COQ3, Ubiquinone biosynthesis O-methyltransferase, mitochondrial, Gallus gallus [F1NRT4]

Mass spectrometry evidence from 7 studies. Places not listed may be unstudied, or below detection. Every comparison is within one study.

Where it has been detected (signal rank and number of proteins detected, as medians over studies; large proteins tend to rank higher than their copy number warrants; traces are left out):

* liver; #990 of 5300 (1 study)
* midbrain; #1700 of 5800 (1 study)
* DT40 cells; #2100 of 6100 (1 study)
* chondrogenic micromass culture; #2100 of 5900 (1 study)
* bursa of Fabricius (Gallus gallus with Reticuloendotheliosis virus); #2400 of 5600 (1 study)
* brain; #3200 of 6300 (1 study)

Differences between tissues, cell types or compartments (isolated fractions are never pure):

* migrasomes (trypsin) vs cell body, in Gallus gallus embryo cells: 2.7× higher (n=2)